PRN2 (Pirin-like protein 2) in Arabidopsis thaliana [Q9ZW82]

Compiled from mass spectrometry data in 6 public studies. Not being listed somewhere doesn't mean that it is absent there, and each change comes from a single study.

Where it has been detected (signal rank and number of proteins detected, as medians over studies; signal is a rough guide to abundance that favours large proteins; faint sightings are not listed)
- seedling — #3200 of 5500 (2 studies, 3100 to 3300)
- root — #4400 of 7100 (2 studies)

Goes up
- 150 mM NaCl for 2 days vs untreated, in Col-0 [seedlings of Arabidopsis thaliana Col-0]: 4.5-fold (n=3)
- nitrogen starvation vs control with nitrogen [Arabidopsis thaliana Col-0 plants]: 2.8-fold (n=4)
- nitrogen starvation vs control with nitrogen, in atg5 knockout [Arabidopsis thaliana plants]: 2.3-fold (n=4)
- carbon starvation vs control with carbon, in atg7 knockout [Arabidopsis thaliana plants]: 1.6-fold (n=4)
- nitrogen starvation vs control with nitrogen, in atg7 knockout [Arabidopsis thaliana plants]: 4.7-fold (n=4); this study has 2 more such comparisons